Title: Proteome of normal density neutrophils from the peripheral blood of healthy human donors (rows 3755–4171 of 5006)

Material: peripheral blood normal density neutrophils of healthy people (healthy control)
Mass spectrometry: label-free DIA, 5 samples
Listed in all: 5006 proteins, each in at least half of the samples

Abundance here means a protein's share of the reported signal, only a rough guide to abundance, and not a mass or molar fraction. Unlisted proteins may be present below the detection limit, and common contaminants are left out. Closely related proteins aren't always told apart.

gene	protein name	abundance (ppm)
OSTM1	Osteopetrosis-associated transmembrane protein 1	4.6
ALDH1B1	Aldehyde dehydrogenase X, mitochondrial	4.6
CSNK1D	Casein kinase I isoform delta	4.6
RTF2	Replication termination factor 2	4.6
IL10RB	Interleukin-10 receptor subunit beta	4.6
CSF3R	Granulocyte colony-stimulating factor receptor	4.6
GSTM3	Glutathione S-transferase Mu 3	4.6
COMMD1	COMM domain-containing protein 1	4.6
KGD4	Alpha-ketoglutarate dehydrogenase component 4	4.6
C17orf75	Protein Njmu-R1	4.6
POLR2H	DNA-directed RNA polymerases I, II, and III subunit RPABC3	4.6
EXOSC7	Exosome complex component RRP42	4.6
SUPT4H1	Transcription elongation factor SPT4	4.5
NDUFA2	NADH dehydrogenase [ubiquinone] 1 alpha subcomplex subunit 2	4.5
FTO	Alpha-ketoglutarate-dependent dioxygenase FTO	4.5
FYCO1	FYVE and coiled-coil domain-containing protein 1	4.5
RANBP9	Ran-binding protein 9	4.5
IRF5	Interferon regulatory factor 5	4.5
PCBP3	Poly(rC)-binding protein 3	4.5
WDFY2	WD repeat and FYVE domain-containing protein 2	4.5
CMIP	C-Maf-inducing protein	4.5
AKAP9	A-kinase anchor protein 9	4.5
FLAD1	FAD synthase	4.5
UBR5	E3 ubiquitin-protein ligase UBR5	4.5
BTN2A1	Butyrophilin subfamily 2 member A1	4.5
SGK3	Serine/threonine-protein kinase Sgk3	4.5
NDUFB6	NADH dehydrogenase [ubiquinone] 1 beta subcomplex subunit 6	4.5
SNX9	Sorting nexin-9	4.4
ZER1	Protein zer-1 homolog	4.4
CARD16	Caspase recruitment domain-containing protein 16	4.4
SH3BP5L	SH3 domain-binding protein 5-like	4.4
BRWD3	Bromodomain and WD repeat-containing protein 3	4.4
HIKESHI	Protein Hikeshi	4.4
AZGP1	Zinc-alpha-2-glycoprotein	4.4
EP400	E1A-binding protein p400	4.4
ITFG1	T-cell immunomodulatory protein	4.4
HMGCL	Hydroxymethylglutaryl-CoA lyase, mitochondrial	4.4
THUMPD3	tRNA (guanine(6)-N(2))-methyltransferase THUMP3	4.4
ISY1	Pre-mRNA-splicing factor ISY1 homolog	4.4
GANC	Neutral alpha-glucosidase C	4.4
TPRKB	EKC/KEOPS complex subunit TPRKB	4.4
VMP1	Vacuole membrane protein 1	4.4
UBXN7	UBX domain-containing protein 7	4.4
DUT	Deoxyuridine 5'-triphosphate nucleotidohydrolase, mitochondrial	4.3
MVB12B	Multivesicular body subunit 12B	4.3
SIRT6	NAD-dependent protein deacylase sirtuin-6	4.3
LGALS3BP	Galectin-3-binding protein	4.3
EMP3	Epithelial membrane protein 3	4.3
GATAD2B	Transcriptional repressor p66-beta	4.3
SLC4A1AP	Kanadaptin	4.3
DNAJA4	DnaJ homolog subfamily A member 4	4.3
EPG5	Ectopic P granules protein 5 homolog	4.3
PILRA	Paired immunoglobulin-like type 2 receptor alpha	4.3
NBR1	Next to BRCA1 gene 1 protein	4.3
INPP5B	Type II inositol 1,4,5-trisphosphate 5-phosphatase	4.3
ECE1	Endothelin-converting enzyme 1	4.3
TOR1AIP2	Torsin-1A-interacting protein 2	4.3
ZNF516	Zinc finger protein 516	4.3
RPTOR	Regulatory-associated protein of mTOR	4.3
IDH3B	Isocitrate dehydrogenase [NAD] subunit beta, mitochondrial	4.3
FCHO2	F-BAR domain only protein 2	4.3
SNX13	Sorting nexin-13	4.2
ATP5MJ	ATP synthase F(0) complex subunit j, mitochondrial	4.2
PTGES2	Prostaglandin E synthase 2	4.2
CASS4	Cas scaffolding protein family member 4	4.2
CHMP7	Charged multivesicular body protein 7	4.2
SIGIRR	Single Ig IL-1-related receptor	4.2
FUBP3	Far upstream element-binding protein 3	4.2
ATP2C1	Calcium-transporting ATPase type 2C member 1	4.2
HIRA	Protein HIRA	4.2
CCNK	Cyclin-K	4.2
RNF7	RING-box protein 2	4.2
ATG2A	Autophagy-related protein 2 homolog A	4.2
CRADD	Death domain-containing protein CRADD	4.2
C5AR2	C5a anaphylatoxin chemotactic receptor 2	4.2
CHMP4A	Charged multivesicular body protein 4a	4.2
CRYGD	Gamma-crystallin D	4.2
BIRC3	Baculoviral IAP repeat-containing protein 3	4.2
POLR2D	DNA-directed RNA polymerase II subunit RPB4	4.2
PICK1	PRKCA-binding protein	4.2
TIGAR	Fructose-2,6-bisphosphatase TIGAR	4.2
TRIR	Telomerase RNA component interacting RNase	4.2
PHC2	Polyhomeotic-like protein 2	4.2
PIAS1	E3 SUMO-protein ligase PIAS1	4.2
SIK3	Serine/threonine-protein kinase SIK3	4.2
RNF141	RING finger protein 141	4.2
UPF3B	Regulator of nonsense transcripts 3B	4.2
SUZ12	Polycomb protein SUZ12	4.1
SPNS3	Protein spinster homolog 3	4.1
IPO11	Importin-11	4.1
GFOD2	Glucose-fructose oxidoreductase domain-containing protein 2	4.1
STAU1	Double-stranded RNA-binding protein Staufen homolog 1	4.1
LGALS8	Galectin-8	4.1
NCEH1	Neutral cholesterol ester hydrolase 1	4.1
NDUFB11	NADH dehydrogenase [ubiquinone] 1 beta subcomplex subunit 11, mitochondrial	4.1
HYI	Putative hydroxypyruvate isomerase	4.1
ARID2	AT-rich interactive domain-containing protein 2	4.1
CMPK2	UMP-CMP kinase 2, mitochondrial	4.1
TSPAN3	Tetraspanin-3	4.1
ASPSCR1	Tether containing UBX domain for GLUT4	4.1
SF3B4	Splicing factor 3B subunit 4	4.1
STRADA	STE20-related kinase adapter protein alpha	4.1
SMG8	Nonsense-mediated mRNA decay factor SMG8	4.1
BTF3	Transcription factor BTF3	4.1
TANC2	Protein TANC2	4.1
INO80	Chromatin-remodeling ATPase INO80	4.1
PTPN18	Tyrosine-protein phosphatase non-receptor type 18	4.1
TMEM38A	Trimeric intracellular cation channel type A	4.1
SREK1	Splicing regulatory glutamine/lysine-rich protein 1	4
DIS3L2	DIS3-like exonuclease 2	4
DOK2	Docking protein 2	4
DPAGT1	UDP-N-acetylglucosamine--dolichyl-phosphate N-acetylglucosaminephosphotransferase	4
DYM	Dymeclin	4
RABEPK	Rab9 effector protein with kelch motifs	4
OS9	Protein OS-9	4
CHM	Rab proteins geranylgeranyltransferase component A 1	4
NUCKS1	Nuclear ubiquitous casein and cyclin-dependent kinase substrate 1	4
HCCS	Holocytochrome c-type synthase	4
AP5M1	AP-5 complex subunit mu-1	4
NELFA	Negative elongation factor A	4
DOCK10	Dedicator of cytokinesis protein 10	4
MAN2A2	Alpha-mannosidase 2x	4
ZFTRAF1	Zinc finger TRAF-type-containing protein 1	4
LIG4	DNA ligase 4	4
KLHL22	Kelch-like protein 22	4
COMMD6	COMM domain-containing protein 6	4
KNTC1	Kinetochore-associated protein 1	4
SLC31A1	High affinity copper uptake protein 1	4
RASSF3	Ras association domain-containing protein 3	4
COG2	Conserved oligomeric Golgi complex subunit 2	4
SHFL	Shiftless antiviral inhibitor of ribosomal frameshifting protein	4
ADAM17	Disintegrin and metalloproteinase domain-containing protein 17	4
FOCAD	Focadhesin	3.9
PPM1M	Protein phosphatase 1M	3.9
MVD	Diphosphomevalonate decarboxylase	3.9
TPD52	Tumor protein D52	3.9
ERGIC2	Endoplasmic reticulum-Golgi intermediate compartment protein 2	3.9
HMGN5	High mobility group nucleosome-binding domain-containing protein 5	3.9
SCPEP1	Retinoid-inducible serine carboxypeptidase	3.9
QPCTL	Glutaminyl-peptide cyclotransferase-like protein	3.9
LTN1	E3 ubiquitin-protein ligase listerin	3.9
SLC33A1	Acetyl-coenzyme A transporter 1	3.9
MCM6	DNA replication licensing factor MCM6	3.9
LIMD2	LIM domain-containing protein 2	3.9
BACH1	Transcription regulator protein BACH1	3.9
C16orf54	Transmembrane protein C16orf54	3.9
ZWILCH	Protein zwilch homolog	3.9
TSPAN2	Tetraspanin-2	3.9
TRAM1	Translocating chain-associated membrane protein 1	3.9
OXSM	3-oxoacyl-[acyl-carrier-protein] synthase, mitochondrial	3.9
SIKE1	Suppressor of IKBKE 1	3.9
BNIP1	Vesicle transport protein SEC20	3.9
DPEP2	Dipeptidase 2	3.9
MAEA	E3 ubiquitin-protein transferase MAEA	3.9
OARD1	ADP-ribose glycohydrolase OARD1	3.9
RCHY1	RING finger and CHY zinc finger domain-containing protein 1	3.8
UBP1	Upstream-binding protein 1	3.8
UBQLN2	Ubiquilin-2	3.8
TMPPE	Transmembrane protein with metallophosphoesterase domain	3.8
FYTTD1	UAP56-interacting factor	3.8
RHOB	Rho-related GTP-binding protein RhoB	3.8
GOLPH3	Golgi phosphoprotein 3	3.8
HOMER3	Homer protein homolog 3	3.8
WDR45	WD repeat domain phosphoinositide-interacting protein 4	3.8
LSM12	Protein LSM12	3.8
SSH1	Protein phosphatase Slingshot homolog 1	3.8
MDC1	Mediator of DNA damage checkpoint protein 1	3.8
MRGBP	MRG/MORF4L-binding protein	3.8
SP1	Transcription factor Sp1	3.8
AHSG	Alpha-2-HS-glycoprotein	3.8
LMF2	Lipase maturation factor 2	3.8
USP48	Ubiquitin carboxyl-terminal hydrolase 48	3.8
MED17	Mediator of RNA polymerase II transcription subunit 17	3.8
FXR2	RNA-binding protein FXR2	3.7
BCL2L13	Bcl-2-like protein 13	3.7
UBAP1	Ubiquitin-associated protein 1	3.7
GOLT1B	Vesicle transport protein GOT1B	3.7
SFXN5	Sideroflexin-5	3.7
RANBP10	Ran-binding protein 10	3.7
NPC1	NPC intracellular cholesterol transporter 1	3.7
INTS8	Integrator complex subunit 8	3.7
NDUFA12	NADH dehydrogenase [ubiquinone] 1 alpha subcomplex subunit 12	3.7
FAM98A	Protein FAM98A	3.7
GTPBP4	GTP-binding protein 4	3.7
CPVL	Probable serine carboxypeptidase CPVL	3.7
WDR20	WD repeat-containing protein 20	3.7
BLOC1S6	Biogenesis of lysosome-related organelles complex 1 subunit 6	3.7
ZNF326	DBIRD complex subunit ZNF326	3.7
B3GNT2	N-acetyllactosaminide beta-1,3-N-acetylglucosaminyltransferase 2	3.7
UBE2G2	Ubiquitin-conjugating enzyme E2 G2	3.7
SFXN2	Sideroflexin-2	3.7
PUDP	Pseudouridine-5'-phosphatase	3.7
SPRYD3	SPRY domain-containing protein 3	3.7
WDR47	WD repeat-containing protein 47	3.7
MAP1LC3B2/MAP1LC3B	Microtubule-associated protein 1 light chain 3 beta 2	3.6
SURF1	Surfeit locus protein 1	3.6
ARID4A	AT-rich interactive domain-containing protein 4A	3.6
ZNF143	Zinc finger protein 143	3.6
USF1	Upstream stimulatory factor 1	3.6
CDC23	Cell division cycle protein 23 homolog	3.6
MEN1	Menin	3.6
GBP5	Guanylate-binding protein 5	3.6
KBTBD7	Kelch repeat and BTB domain-containing protein 7	3.6
MKI67	Proliferation marker protein Ki-67	3.6
CWC22	Pre-mRNA-splicing factor CWC22 homolog	3.6
DR1	Protein Dr1	3.6
CNOT7	CCR4-NOT transcription complex subunit 7	3.6
COPS8	COP9 signalosome complex subunit 8	3.6
QRICH1	Transcriptional regulator QRICH1	3.6
AUP1	Lipid droplet-regulating VLDL assembly factor AUP1	3.6
METTL14	N(6)-adenosine-methyltransferase non-catalytic subunit METTL14	3.6
AKAP10	A-kinase anchor protein 10, mitochondrial	3.6
PCID2	PCI domain-containing protein 2	3.6
FRMD8P1	Putative FERM domain-containing protein FRMD8P1	3.6
CARD9	Caspase recruitment domain-containing protein 9	3.6
LYSMD2	LysM and putative peptidoglycan-binding domain-containing protein 2	3.6
SGF29	SAGA-associated factor 29	3.6
TFEB	Transcription factor EB	3.6
ATG12	Ubiquitin-like protein ATG12	3.6
MMUT	Methylmalonyl-CoA mutase, mitochondrial	3.6
NOP10	H/ACA ribonucleoprotein complex subunit 3	3.5
UBE2G1	Ubiquitin-conjugating enzyme E2 G1	3.5
RNF113A	E3 ubiquitin-protein ligase RNF113A	3.5
ALG3	Dol-P-Man:Man(5)GlcNAc(2)-PP-Dol alpha-1,3-mannosyltransferase	3.5
NSMCE3	Non-structural maintenance of chromosomes element 3 homolog	3.5
HSD17B8	(3R)-3-hydroxyacyl-CoA dehydrogenase	3.5
GTF2F1	General transcription factor IIF subunit 1	3.5
CWC15	Spliceosome-associated protein CWC15 homolog	3.5
INTS11	Integrator complex subunit 11	3.5
LIN7A	Protein lin-7 homolog A	3.5
KHNYN	Protein KHNYN	3.5
DHTKD1	2-oxoadipate dehydrogenase complex component E1	3.5
PSMG2	Proteasome assembly chaperone 2	3.5
MAN2A1	Alpha-mannosidase 2	3.5
PDHX	Pyruvate dehydrogenase protein X component, mitochondrial	3.5
C3AR1	C3a anaphylatoxin chemotactic receptor	3.5
ORC4	Origin recognition complex subunit 4	3.5
RPAP3	RNA polymerase II-associated protein 3	3.5
DYNLL2	Dynein light chain 2, cytoplasmic	3.5
APOH	Beta-2-glycoprotein 1	3.5
KDM1B	Lysine-specific histone demethylase 2	3.5
RPRD1A	Regulation of nuclear pre-mRNA domain-containing protein 1A	3.5
PARP16	Protein mono-ADP-ribosyltransferase PARP16	3.5
PHF3	PHD finger protein 3	3.5
HDAC7	Histone deacetylase 7	3.5
C1GALT1C1	C1GALT1-specific chaperone 1	3.5
CRELD2	Protein disulfide isomerase CRELD2	3.5
USF2	Upstream stimulatory factor 2	3.4
HSP90AA4P	Putative heat shock protein HSP 90-alpha A4	3.4
TBP	TATA-box-binding protein	3.4
PM20D2	Xaa-Arg dipeptidase	3.4
CIRBP	Cold-inducible RNA-binding protein	3.4
STX8	Syntaxin-8	3.4
DGAT2	Diacylglycerol O-acyltransferase 2	3.4
AMBP	Protein AMBP	3.4
DNAJC2	DnaJ homolog subfamily C member 2	3.4
NKIRAS2	NF-kappa-B inhibitor-interacting Ras-like protein 2	3.4
CLP1	Polyribonucleotide 5'-hydroxyl-kinase Clp1	3.4
LMBRD1	Lysosomal cobalamin transport escort protein LMBD1	3.4
DNAJC1	DnaJ homolog subfamily C member 1	3.4
COPS7A	COP9 signalosome complex subunit 7a	3.4
RUNX1	Runt-related transcription factor 1	3.4
LPP	Lipoma-preferred partner	3.4
RRAS	Ras-related protein R-Ras	3.4
CPSF4	Cleavage and polyadenylation specificity factor subunit 4	3.4
SIGMAR1	Sigma non-opioid intracellular receptor 1	3.3
CLEC2B	C-type lectin domain family 2 member B	3.3
GPR89A/GPR89B	Golgi pH regulator A	3.3
PRUNE1	Exopolyphosphatase PRUNE1	3.3
GPSM3	G-protein-signaling modulator 3	3.3
LILRB3	Leukocyte immunoglobulin-like receptor subfamily B member 3	3.3
TMEM222	Transmembrane protein 222	3.3
DNAJB12	DnaJ homolog subfamily B member 12	3.3
ADAM9	Disintegrin and metalloproteinase domain-containing protein 9	3.3
PMPCA	Mitochondrial-processing peptidase subunit alpha	3.3
COG3	Conserved oligomeric Golgi complex subunit 3	3.3
MAP3K8	Mitogen-activated protein kinase kinase kinase 8	3.3
RNF126	E3 ubiquitin-protein ligase RNF126	3.3
ATG2B	Autophagy-related protein 2 homolog B	3.3
RRP12	RRP12-like protein	3.3
COG6	Conserved oligomeric Golgi complex subunit 6	3.3
RIMOC1	RAB7A-interacting MON1-CCZ1 complex subunit 1	3.3
KATNB1	Katanin p80 WD40 repeat-containing subunit B1	3.3
MEAK7	MTOR-associated protein MEAK7	3.3
KNG1	Kininogen-1	3.3
TPRG1L	Tumor protein p63-regulated gene 1-like protein	3.3
ANAPC4	Anaphase-promoting complex subunit 4	3.3
CRAT	Carnitine O-acetyltransferase	3.3
ORC3	Origin recognition complex subunit 3	3.3
NMD3	60S ribosomal export protein NMD3	3.3
TTC39C	Tetratricopeptide repeat protein 39C	3.2
SPECC1	Cytospin-B	3.2
CHMP2B	Charged multivesicular body protein 2b	3.2
INTS5	Integrator complex subunit 5	3.2
FLI1	Friend leukemia integration 1 transcription factor	3.2
PPP1CC	Serine/threonine-protein phosphatase PP1-gamma catalytic subunit	3.2
BRMS1	Breast cancer metastasis-suppressor 1	3.2
SCFD2	Sec1 family domain-containing protein 2	3.2
ZFAND2B	AN1-type zinc finger protein 2B	3.2
CHD1	Chromodomain-helicase-DNA-binding protein 1	3.2
PHACTR2	Phosphatase and actin regulator 2	3.2
RABEP2	Rab GTPase-binding effector protein 2	3.2
DNAH8	Dynein axonemal heavy chain 8	3.2
RYBP	RING1 and YY1-binding protein	3.2
GTF3C4	General transcription factor 3C polypeptide 4	3.2
ZC3H14	Zinc finger CCCH domain-containing protein 14	3.2
CELF1	CUGBP Elav-like family member 1	3.2
BCKDHA	2-oxoisovalerate dehydrogenase subunit alpha, mitochondrial	3.2
BRD8	Bromodomain-containing protein 8	3.2
AKAP8	A-kinase anchor protein 8	3.2
MBP	Myelin basic protein	3.1
IFI30	Gamma-interferon-inducible lysosomal thiol reductase	3.1
DNAJB2	DnaJ homolog subfamily B member 2	3.1
PSME3IP1	PSME3-interacting protein	3.1
GMPR	GMP reductase 1	3.1
LEO1	RNA polymerase-associated protein LEO1	3.1
ELF1	ETS-related transcription factor Elf-1	3.1
RWDD1	RWD domain-containing protein 1	3.1
RIOK3	Serine/threonine-protein kinase RIO3	3.1
CERS5	Ceramide synthase 5	3.1
TRAF3	TNF receptor-associated factor 3	3.1
HGF	Hepatocyte growth factor	3.1
CRK	Adapter molecule crk	3.1
NFIC	Nuclear factor 1 C-type	3.1
TMUB2	Transmembrane and ubiquitin-like domain-containing protein 2	3.1
SAP30BP	SAP30-binding protein	3.1
PTGES	Prostaglandin E synthase	3.1
INTS9	Integrator complex subunit 9	3.1
NISCH	Nischarin	3.1
REXO2	Oligoribonuclease, mitochondrial	3.1
IKBIP	Inhibitor of nuclear factor kappa-B kinase-interacting protein	3.1
MBD4	Methyl-CpG-binding domain protein 4	3.1
RBMXL1	RNA binding motif protein, X-linked-like-1	3
ORMDL3	ORM1-like protein 3	3
MGAT2	Alpha-1,6-mannosyl-glycoprotein 2-beta-N-acetylglucosaminyltransferase	3
CENPA	Histone H3-like centromeric protein A	3
ACTR3B	Actin-related protein 3B	3
GAB2	GRB2-associated-binding protein 2	3
RRP9	U3 small nucleolar RNA-interacting protein 2	3
ABHD11	sn-1-specific diacylglycerol lipase ABHD11	3
ABHD13	Protein ABHD13	3
CXCL12	Stromal cell-derived factor 1	3
SYF2	Pre-mRNA-splicing factor SYF2	3
CCDC186	Coiled-coil domain-containing protein 186	3
SLC25A35	Solute carrier family 25 member 35	3
PHF20L1	PHD finger protein 20-like protein 1	3
PEX16	Peroxisomal membrane protein PEX16	3
CPD	Carboxypeptidase D	3
ELAC2	Zinc phosphodiesterase ELAC protein 2	3
AP1S1	AP-1 complex subunit sigma-1A	3
ZNF185	Zinc finger protein 185	3
WDR41	WD repeat-containing protein 41	3
STUB1	E3 ubiquitin-protein ligase CHIP	3
RCE1	CAAX prenyl protease 2	3
AFG2A	ATPase family gene 2 protein homolog A	3
CEP192	Centrosomal protein of 192 kDa	3
POLE3	DNA polymerase epsilon subunit 3	3
TEP1	Telomerase protein component 1	3
HSPA6	Heat shock 70 kDa protein 6	2.9
CERK	Ceramide kinase	2.9
DENND1C	DENN domain-containing protein 1C	2.9
ARID1B	AT-rich interactive domain-containing protein 1B	2.9
EMC6	ER membrane protein complex subunit 6	2.9
FIP1L1	Pre-mRNA 3'-end-processing factor FIP1	2.9
GPR141	Probable G-protein coupled receptor 141	2.9
C2CD2L	Phospholipid transfer protein C2CD2L	2.9
ANKK1	Ankyrin repeat and protein kinase domain-containing protein 1	2.9
C1RL	Complement C1r subcomponent-like protein	2.9
MAVS	Mitochondrial antiviral-signaling protein	2.9
SPATA13	Spermatogenesis-associated protein 13	2.9
ZDHHC3	Palmitoyltransferase ZDHHC3	2.9
MKNK1	MAP kinase-interacting serine/threonine-protein kinase 1	2.9
AP4S1	AP-4 complex subunit sigma-1	2.9
UBXN2B	UBX domain-containing protein 2B	2.9
CTDSP1	Carboxy-terminal domain RNA polymerase II polypeptide A small phosphatase 1	2.9
OSTC	Oligosaccharyltransferase complex subunit OSTC	2.9
SARS2	Serine--tRNA ligase, mitochondrial	2.9
AP4M1	AP-4 complex subunit mu-1	2.9
CCDC71L	Coiled-coil domain-containing protein 71L	2.8
MSL3	MSL complex subunit 3	2.8
INTS12	Integrator complex subunit 12	2.8
TRMT10C	tRNA methyltransferase 10 homolog C	2.8
FBXO3	F-box only protein 3	2.8
ITGB6	Integrin beta-6	2.8
APOD	Apolipoprotein D	2.8
RABGAP1L	Rab GTPase-activating protein 1-like	2.8
CXXC1	CXXC-type zinc finger protein 1	2.8
IL6R	Interleukin-6 receptor subunit alpha	2.8
SLC11A1	Natural resistance-associated macrophage protein 1	2.8
RBM5	RNA-binding protein 5	2.8
PHF6	PHD finger protein 6	2.8
DNAJC10	DnaJ homolog subfamily C member 10	2.8
HACD2	Very-long-chain (3R)-3-hydroxyacyl-CoA dehydratase 2	2.8
AK1	Adenylate kinase isoenzyme 1	2.8
TK2	Thymidine kinase 2, mitochondrial	2.8
SRSF11	Serine/arginine-rich splicing factor 11	2.8
ABCD1	ATP-binding cassette sub-family D member 1	2.7
FAHD1	Oxaloacetate tautomerase FAHD1, mitochondrial	2.7
NEK6	Serine/threonine-protein kinase Nek6	2.7
ADCY7	Adenylate cyclase type 7	2.7
SMYD5	Protein-lysine N-trimethyltransferase SMYD5	2.7
FOXRED1	FAD-dependent oxidoreductase domain-containing protein 1	2.7
SIGLEC10	Sialic acid-binding Ig-like lectin 10	2.7
ALG6	Dolichyl pyrophosphate Man9GlcNAc2 alpha-1,3-glucosyltransferase	2.7
WASHC2A	WASH complex subunit 2A	2.7
RFX2	DNA-binding protein RFX2	2.7
ERLEC1	Endoplasmic reticulum lectin 1	2.7
TIMM9	Mitochondrial import inner membrane translocase subunit Tim9	2.7
PGAM5	Serine/threonine-protein phosphatase PGAM5, mitochondrial	2.7
AGPAT3	1-acyl-sn-glycerol-3-phosphate acyltransferase gamma	2.7
MED14	Mediator of RNA polymerase II transcription subunit 14	2.7
GPKOW	G-patch domain and KOW motifs-containing protein	2.7
PDCL3	Phosducin-like protein 3	2.7
STEAP3	Metalloreductase STEAP3	2.7
FOXK1	Forkhead box protein K1	2.7
RABL2A/RABL2B	Rab-like protein 2A	2.7
SERINC3	Serine incorporator 3	2.6